cdc42ep4b (CDC42 effector protein (Rho GTPase-binding) 4b), Danio rerio [E7F7G6]

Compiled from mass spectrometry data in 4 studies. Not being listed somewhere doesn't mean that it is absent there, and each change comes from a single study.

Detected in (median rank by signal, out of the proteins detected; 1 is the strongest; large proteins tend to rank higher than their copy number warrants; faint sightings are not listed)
  PAC2 cells [no. 1100 of 6400 (1 study)]
  ventricle [no. 3000 of 5000 (1 study)]
  embryo [no. 3700 of 7700 (1 study)]
  atrium [no. 3200 of 5300 (1 study)]
  larval trunk [no. 3800 of 5700 (1 study)]

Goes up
  day 28 (late stationary phase) vs day 4 (early exponential phase) [zebrafish PAC2 embryonic cell line cultured cells]: 1.9-fold (n=3)
  day 18 (early stationary phase) vs day 7 (mid-exponential phase) [zebrafish PAC2 embryonic cell line cultured cells]: 1.7-fold (n=3)